hflK, HflK protein, Pseudomonas putida

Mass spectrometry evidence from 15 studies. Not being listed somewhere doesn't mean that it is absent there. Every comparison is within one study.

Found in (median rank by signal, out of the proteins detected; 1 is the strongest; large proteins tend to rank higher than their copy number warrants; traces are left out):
cultured cells	#310 of 2000 (14 studies, middle half 260 to 320)

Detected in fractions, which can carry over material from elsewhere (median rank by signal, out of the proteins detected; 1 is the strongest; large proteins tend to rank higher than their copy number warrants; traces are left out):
cultured cells, membranes	#110 of 2400 (1 study)

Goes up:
acetate vs glucose as carbon source, in Pseudomonas putida KT2440 wild-type strain cultures: 1.9× (n=3)
48 h vs 8 h in deepwell plates, in Pseudomonas putida KT2440 engineered strain 2595: 1.6× (n=3)